Title: Nicotinic acid riboside

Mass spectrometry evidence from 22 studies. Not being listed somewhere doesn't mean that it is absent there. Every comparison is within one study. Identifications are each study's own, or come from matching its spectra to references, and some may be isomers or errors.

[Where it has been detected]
  cecal contents (Mus musculus); 3 studies
  blood serum (Mus musculus); 3 studies
  blood plasma (Mus musculus); 3 studies
  blood plasma (Homo sapiens); 2 studies
  feces (Homo sapiens); 2 studies
  urine (Homo sapiens); 2 studies
  colon contents (Mus musculus); 2 studies
  edible part (Beta vulgaris); 1 study
  edible part (Capsicum annuum); 1 study
  edible part (Daucus carota); 1 study
  edible part (Fragaria x ananassa); 1 study
  edible part (Glycine max); 1 study
  liver (Homo sapiens); 1 study
  edible part (Lactuca sativa); 1 study
  cecal contents (Mus musculus with Clostridioides difficile); 1 study
  feces (Mus musculus); 1 study
  blood plasma (Mus musculus with Plasmodium chabaudi); 1 study
  cecum (Mus musculus with Escherichia coli); 1 study
  cecum (Mus musculus); 1 study
  colon mucosa (Mus musculus); 1 study
  heart (Mus musculus); 1 study
  liver (Mus musculus); 1 study
  proximal small intestine contents (Mus musculus); 1 study
  mid small intestine contents (Mus musculus); 1 study
  distal small intestine contents (Mus musculus); 1 study
  edible part (Ocimum basilicum); 1 study
  rumen fluid (Ovis aries); 1 study
  edible part (Phaseolus vulgaris); 1 study
  edible part (Pyrus communis); 1 study
  blood plasma (Rattus norvegicus); 1 study
  edible part (Solanum lycopersicum); 1 study
  edible part (Solanum tuberosum); 1 study
  edible part (Zea mays); 1 study
  feces (microbial community with Homo sapiens); 1 study

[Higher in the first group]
  antibiotic cocktail vs normal drinking water, both exposed to air [serum of adult male C57BL/6J mice]: 4× (n=7)

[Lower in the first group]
  Plasmodium chabaudi infection vs uninfected [plasma of female NZO/HILtJ mice]: 3.1× (n=10)
  30 h after C. difficile challenge vs before challenge [cecal content of cefoperazone-treated adult C57BL/6 mice]: 4.2× (n=7)
  amoxicillin vs vehicle [luminal contents of the cecum of C57BL/6 mice]: 4× (n=6)